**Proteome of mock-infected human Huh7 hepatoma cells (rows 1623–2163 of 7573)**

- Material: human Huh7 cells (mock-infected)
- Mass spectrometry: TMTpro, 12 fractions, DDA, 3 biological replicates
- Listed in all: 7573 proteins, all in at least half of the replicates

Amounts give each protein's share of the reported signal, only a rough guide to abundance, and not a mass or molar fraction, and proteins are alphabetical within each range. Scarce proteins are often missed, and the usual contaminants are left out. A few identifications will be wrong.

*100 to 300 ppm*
ACOT9 [Q9Y305]; ACSF2 [Q96CM8]; ACSL1 [P33121]; ADSS2 [P30520]; AGL [P35573]; ALDH16A1 [Q8IZ83]; ANLN [Q9NQW6]; ANO6 [Q4KMQ2]; ARFGAP3 [Q9NP61]; ARHGEF2 [Q92974]; ASCC3 [Q8N3C0]; ASS1 [P00966]; ATAD1 [Q8NBU5]; ATP5ME [P56385]; ATP6V0D1 [P61421]; AUP1 [Q9Y679]; BAZ1A [Q9NRL2].
BOD1L1 [Q8NFC6]; C21orf33 [A0A0B4J2D5]; CAB39 [Q9Y376]; CCDC51 [Q96ER9]; CD151 [P48509]; CHAMP1 [Q96JM3]; CHID1 [Q9BWS9]; CLIP1 [P30622]; CMAS [Q8NFW8]; COA3 [Q9Y2R0]; COA7 [Q96BR5]; COL18A1 [P39060]; COTL1 [Q14019]; CPSF7 [Q8N684]; CSTB [P04080]; CTSC [P53634]; CXADR [P78310].
CYB5A [P00167]; CYP20A1 [Q6UW02]; DBNL [Q9UJU6]; DCAF13 [Q9NV06]; DDT [P30046]; DDX41 [Q9UJV9]; DDX50 [Q9BQ39]; DENR [O43583]; DHX38 [Q92620]; DNAJC10 [Q8IXB1]; DRG1 [Q9Y295]; DST [Q03001]; DUT [P33316]; EIF2B4 [Q9UI10]; ESYT2 [A0FGR8]; ETFDH [Q16134]; FAU [P62861].
FLAD1 [Q8NFF5]; GAPVD1 [Q14C86]; GATAD2B [Q8WXI9]; GBA1 [P04062]; GCDH [Q92947]; GPKOW [Q92917]; GRB2 [P62993]; GTF3C2 [Q8WUA4]; GTF3C5 [Q9Y5Q8]; H2AC6 [Q93077]; HACD2 [Q6Y1H2]; HACL1 [Q9UJ83]; HTATSF1 [O43719]; IGF2BP3 [O00425]; ISCA1 [Q9BUE6]; IVD [P26440]; JPT1 [Q9UK76].
KIF11 [P52732]; KIF23 [Q02241]; KRI1 [Q8N9T8]; LACTB2 [Q53H82]; LARP4 [Q71RC2]; LEMD2 [Q8NC56]; LUZP1 [Q86V48]; MAOA [P21397]; ME1 [P48163]; MFN2 [O95140]; MRPS15 [P82914]; MRPS34 [P82930]; MRPS35 [P82673]; MTPAP [Q9NVV4]; MYCBP2 [O75592]; MYO1C [O00159]; NAXE [Q8NCW5].
NBAS [A2RRP1]; NCEH1 [Q6PIU2]; NDUFA7 [O95182]; NDUFAF4 [Q9P032]; NHP2 [Q9NX24]; NIT2 [Q9NQR4]; NKRF [O15226]; NME2 [P22392]; NOC4L [Q9BVI4]; NOP16 [Q9Y3C1]; NPTN [Q9Y639]; NT5DC1 [Q5TFE4]; NT5E [P21589]; NUP37 [Q8NFH4]; NUP43 [Q8NFH3]; NVL [O15381]; OSBPL8 [Q9BZF1].
OTUB1 [Q96FW1]; PAFAH1B3 [Q15102]; PAK2 [Q13177]; PDAP1 [Q13442]; PELP1 [Q8IZL8]; PIN1 [Q13526]; PIN4 [Q9Y237]; PKN2 [Q16513]; PLBD2 [Q8NHP8]; PNO1 [Q9NRX1]; POGZ [Q7Z3K3]; POLD1 [P28340]; POLRMT [O00411]; PPP1R12A [O14974]; PPP1R7 [Q15435]; PREP [P48147]; PRORP [O15091].
PROX1 [Q92786]; PRP4K [Q13523]; PYM1 [Q9BRP8]; QPRT [Q15274]; RACGAP1 [Q9H0H5]; RAD21 [O60216]; RAI14 [Q9P0K7]; RBM27 [Q9P2N5]; RBM42 [Q9BTD8]; RETSAT [Q6NUM9]; RIDA [P52758]; RMDN3 [Q96TC7]; RNF40 [O75150]; RNMT [O43148]; ROCK2 [O75116]; RPRD1B [Q9NQG5]; RPRD2 [Q5VT52].
RRP7A [Q9Y3A4]; RRS1 [Q15050]; SAR1A [Q9NR31]; SARS2 [Q9NP81]; SEC61B [P60468]; SEPTIN11 [Q9NVA2]; SLC16A3 [O15427]; SLC1A5 [Q15758]; SLC25A4 [P12235]; SMAP [O00193]; SMPD4 [Q9NXE4]; SMS [P52788]; SRI [P30626]; SRSF4 [Q08170]; STRBP [Q96SI9]; STXBP3 [O00186]; SUPV3L1 [Q8IYB8].
TAF15 [Q92804]; TGOLN2 [O43493]; THOC5 [Q13769]; THUMPD1 [Q9NXG2]; TIAL1 [Q01085]; TIMM17B [O60830]; TM9SF1 [O15321]; TMT1A [Q9H8H3]; TP53BP1 [Q12888]; TRAM1 [Q15629]; TRIM25 [Q14258]; TRNT1 [Q96Q11]; TSR1 [Q2NL82]; TTLL12 [Q14166]; TUBA4A [P68366]; TXNL1 [O43396]; UBE2K [P61086].
UBE4A [Q14139]; UCHL5 [Q9Y5K5]; UHRF1 [Q96T88]; USP24 [Q9UPU5]; UTP11 [Q9Y3A2]; UTP18 [Q9Y5J1]; VTA1 [Q9NP79]; WDR5 [P61964]; YTHDC1 [Q96MU7]; YWHAB [P31946]; ZC3H11A [O75152]; ZW10 [O43264].

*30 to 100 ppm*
AATF [Q9NY61]; ABCB7 [O75027]; ABHD12 [Q8N2K0]; ACO1 [P21399]; ACP1 [P24666]; AGFG1 [P52594]; AGFG2 [O95081]; AIP [O00170].
AKAP8L [Q9ULX6]; AKR1A1 [P14550]; ALG2 [Q9H553]; AMOT [Q4VCS5]; AMPD2 [Q01433]; ANKFY1 [Q9P2R3]; ANP32E [Q9BTT0]; ANXA11 [P50995].
APEH [P13798]; APOO [Q9BUR5]; ARF4 [P18085]; ARFGAP2 [Q8N6H7]; ARFGEF2 [Q9Y6D5]; ARGLU1 [Q9NWB6]; ARID2 [Q68CP9]; ARMT1 [Q9H993].
ASH2L [Q9UBL3]; ATP2C1 [P98194]; ATP6V0A1 [Q93050]; ATXN2 [Q99700]; BCAS2 [O75934]; BCKDHA [P12694]; BNIP1 [Q12981]; BPNT2 [Q9NX62].
BPTF [Q12830]; CAMK2D [Q13557]; CAPNS1 [P04632]; CAPZA2 [P47755]; CARS1 [P49589]; CAST [P20810]; CBR1 [P16152]; CBX1 [P83916].
CCDC124 [Q96CT7]; CDC27 [P30260]; CDK11B [P21127]; CENPF [P49454]; CEP170 [Q5SW79]; CETN2 [P41208]; CFL2 [Q9Y281]; CHAF1A [Q13111].
CHCHD2 [Q9Y6H1]; CHLSN [Q9BRJ6]; CHMP2B [Q9UQN3]; CIAPIN1 [Q6FI81]; CKMT1A [P12532]; CLASP2 [O75122]; CLDN6 [P56747]; CLIC4 [Q9Y696].
CLPTM1L [Q96KA5]; COG4 [Q9H9E3]; COIL [P38432]; COMT [P21964]; COPS5 [Q92905]; COX15 [Q7KZN9]; COX7A2L [O14548]; CPSF3 [Q9UKF6].
CRKL [P46109]; CSNK1A1 [P48729]; CSTF2 [P33240]; CTCF [P49711]; CUL4A [Q13619]; CWC15 [Q9P013]; CWC22 [Q9HCG8]; CYB5R1 [Q9UHQ9].
CZIB [Q9NWV4]; DAG1 [Q14118]; DAZAP1 [Q96EP5]; DBT [P11182]; DCTN4 [Q9UJW0]; DDAH2 [O95865]; DDX55 [Q8NHQ9]; DFFA [O00273].
DHX29 [Q7Z478]; DHX8 [Q14562]; DIABLO [Q9NR28]; DNAJC2 [Q99543]; DNAJC9 [Q8WXX5]; DNM2 [P50570]; DPAGT1 [Q9H3H5]; DPP4 [P27487].
DPYSL2 [Q16555]; DRG2 [P55039]; DSC2 [Q02487]; ECE1 [P42892]; EDC3 [Q96F86]; EHD1 [Q9H4M9]; EHD4 [Q9H223]; EHMT1 [Q9H9B1].
EIF4G3 [O43432]; EIF6 [P56537]; EMC8 [O43402]; EMG1 [Q92979]; EPB41 [P11171]; EPHB4 [P54760]; ERLEC1 [Q96DZ1]; EXOC7 [Q9UPT5].
EXOSC6 [Q5RKV6]; EXOSC7 [Q15024]; EXOSC9 [Q06265]; F11R [Q9Y624]; FAHD1 [Q6P587]; FAM120A [Q9NZB2]; FAM98B [Q52LJ0]; FASTKD2 [Q9NYY8].
FASTKD5 [Q7L8L6]; FIP1L1 [Q6UN15]; FKBP5 [Q13451]; FKBP9 [O95302]; FMR1 [Q06787]; FOXRED1 [Q96CU9]; FTL [P02792]; FUNDC2 [Q9BWH2].
G3BP2 [Q9UN86]; GALNT7 [Q86SF2]; GGT1 [P19440]; GLB1 [P16278]; GLUL [P15104]; GMDS [O60547]; GMPPA [Q96IJ6]; GNA11 [P29992].
GNA13 [Q14344]; GNAI3 [P08754]; GNL3L [Q9NVN8]; GNPTAB [Q3T906]; GOLIM4 [O00461]; GOLM1 [Q8NBJ4]; GOSR1 [O95249]; GPS1 [Q13098].
GPT2 [Q8TD30]; GSTA1 [P08263]; GXYLT1 [Q4G148]; H2AX [P16104]; H2BC20P [Q6DN03]; H3-3A [P84243]; H3C15 [Q71DI3]; HAT1 [O14929].
HDGFL2 [Q7Z4V5]; HEATR3 [Q7Z4Q2]; HEBP1 [Q9NRV9]; HEXA [P06865]; HGS [O14964]; HINT2 [Q9BX68]; HMGCR [P04035]; HMOX1 [P09601].
HMOX2 [P30519]; HNMT [P50135]; HNRNPLL [Q8WVV9]; HS2ST1 [Q7LGA3]; HSD17B2 [P37059]; HSDL1 [Q3SXM5]; HTT [P42858]; ILK [Q13418].
ILKAP [Q9H0C8]; IMP3 [Q9NV31]; ISCU [Q9H1K1]; IST1 [P53990]; IWS1 [Q96ST2]; JPT2 [Q9H910]; KDM3B [Q7LBC6]; KIF2C [Q99661].
KMT2D [O14686]; KNOP1 [Q1ED39]; KPNA3 [O00505]; LAMP1 [P11279]; LARP4B [Q92615]; LAS1L [Q9Y4W2]; LIG1 [P18858]; LIMS1 [P48059].
LIPA [P38571]; LMF2 [Q9BU23]; LSG1 [Q9H089]; LSM12 [Q3MHD2]; LSM2 [Q9Y333]; LSM4 [Q9Y4Z0]; LTN1 [O94822]; MAK16 [Q9BXY0].
MBD3 [O95983]; MCAT [Q8IVS2]; MCCC1 [Q96RQ3]; METAP2 [P50579]; MFF [Q9GZY8]; MGST3 [O14880]; MMS19 [Q96T76]; MPRIP [Q6WCQ1].
MRE11 [P49959]; MRPL4 [Q9BYD3]; MRPL40 [Q9NQ50]; MRPL58 [Q14197]; MRPS26 [Q9BYN8]; MT-CO2 [P00403]; MTAP [Q13126]; MTOR [P42345].
MTX1 [Q13505]; MTX2 [O75431]; MVD [P53602]; MVK [Q03426]; NAP1L4 [Q99733]; NARS2 [Q96I59]; NCAPH [Q15003]; NCOR1 [O75376].
NCSTN [Q92542]; NDUFA10 [O95299]; NDUFA12 [Q9UI09]; NDUFB3 [O43676]; NDUFB6 [O95139]; NDUFC2 [O95298]; NDUFS6 [O75380]; NDUFV2 [P19404].
NFU1 [Q9UMS0]; NMD3 [Q96D46]; NOL7 [Q9UMY1]; NOL8 [Q76FK4]; NOL9 [Q5SY16]; NOVA2 [Q9UNW9]; NPC1 [O15118]; NPLOC4 [Q8TAT6].
NSD3 [Q9BZ95]; NUCB2 [P80303]; NUP35 [Q8NFH5]; NUP58 [Q9BVL2]; OCIAD1 [Q9NX40]; OSTC [Q9NRP0]; P4HA2 [O15460]; PALM2AKAP2 [Q9Y2D5].
PAPOLA [P51003]; PBK [Q96KB5]; PBXIP1 [Q96AQ6]; PCBD1 [P61457]; PCYT2 [Q99447]; PDCD5 [O14737]; PDCD6 [O75340]; PEG10 [Q86TG7].
PEX14 [O75381]; PGP [A6NDG6]; PHF5A [Q7RTV0]; PHF6 [Q8IWS0]; PIP4K2C [Q8TBX8]; PIR [O00625]; PITPNB [P48739]; PKP2 [Q99959].
PLEKHA5 [Q9HAU0]; PNP [P00491]; POLA1 [P09884]; POLR2E [P19388]; POLR3B [Q9NW08]; PPIG [Q13427]; PPIH [O43447]; PPP2R2A [P63151].
PPP6R3 [Q5H9R7]; PREB [Q9HCU5]; PRPS1 [P60891]; PRPSAP2 [O60256]; PSME4 [Q14997]; PTCD1 [O75127]; PTPN11 [Q06124]; PTRH2 [Q9Y3E5].
PUS7 [Q96PZ0]; QRSL1 [Q9H0R6]; QSOX2 [Q6ZRP7]; RAB13 [P51153]; RAB3GAP1 [Q15042]; RB1 [P06400]; RBBP7 [Q16576]; RBM19 [Q9Y4C8].
RBM6 [P78332]; RFC2 [P35250]; RHEB [Q15382]; RIOX2 [Q8IUF8]; RNF20 [Q5VTR2]; RNPS1 [Q15287]; RPS28 [P62857]; RRP8 [O43159].
RTF1 [Q92541]; S100P [P25815]; SC5D [O75845]; SCAF11 [Q99590]; SCAMP3 [O14828]; SCPEP1 [Q9HB40]; SDC1 [P18827]; SEC23B [Q15437].
SEL1L [Q9UBV2]; SERPINB1 [P30740]; SF3B4 [Q15427]; SF3B6 [Q9Y3B4]; SHTN1 [A0MZ66]; SKP1 [P63208]; SLC25A24 [Q6NUK1]; SLC27A4 [Q6P1M0].
SLC4A2 [P04920]; SLC7A2 [P52569]; SLK [Q9H2G2]; SMARCD1 [Q96GM5]; SMARCE1 [Q969G3]; SNRPB2 [P08579]; SNRPD3 [P62318]; SNX6 [Q9UNH7].
SPAG5 [Q96R06]; SPAG9 [O60271]; SPATS2L [Q9NUQ6]; SPR [P35270]; SPTBN2 [O15020]; SRCAP [Q6ZRS2]; SRFBP1 [Q8NEF9]; SRPK1 [Q96SB4].
STBD1 [O95210]; STRN3 [Q13033]; STX12 [Q86Y82]; STX5 [Q13190]; SUMF2 [Q8NBJ7]; TES [Q9UGI8]; TFIP11 [Q9UBB9]; TGM2 [P21980].
TIPRL [O75663]; TMA16 [Q96EY4]; TMEM126A [Q9H061]; TMEM165 [Q9HC07]; TMEM192 [Q8IY95]; TMEM209 [Q96SK2]; TMEM30A [Q9NV96]; TMF1 [P82094].
TMTC3 [Q6ZXV5]; TOR1AIP2 [Q8NFQ8]; TPD52L2 [O43399]; TRMT6 [Q9UJA5]; TSN [Q15631]; TUBA1C [Q9BQE3]; TUBGCP2 [Q9BSJ2]; TXLNG [Q9NUQ3].
TXN2 [Q99757]; UBE4B [O95155]; UBFD1 [O14562]; UBR5 [O95071]; UQCR10 [Q9UDW1]; URB1 [O60287]; UROD [P06132]; VAMP3 [Q15836].
VAMP7 [P51809]; VASP [P50552]; VIRMA [Q69YN4]; VSNL1 [P62760]; WDFY1 [Q8IWB7]; WDR11 [Q9BZH6]; WDR18 [Q9BV38]; WDR70 [Q9NW82].
WIZ [O95785]; XAB2 [Q9HCS7]; XPC [Q01831]; YEATS2 [Q9ULM3]; YTHDF3 [Q7Z739]; ZC3H13 [Q5T200]; ZMYM4 [Q5VZL5].